== gabpa GA-binding protein alpha chain in Danio rerio ==

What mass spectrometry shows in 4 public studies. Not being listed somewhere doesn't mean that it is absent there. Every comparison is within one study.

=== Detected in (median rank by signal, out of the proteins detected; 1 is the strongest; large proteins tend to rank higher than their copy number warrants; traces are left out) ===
- endothelial cells  no. 1000 of 2000 (1 study)
- PAC2 cells  no. 3200 of 6400 (1 study)
- larval trunk  no. 3700 of 5700 (1 study)
- atrium  no. 3600 of 5300 (1 study)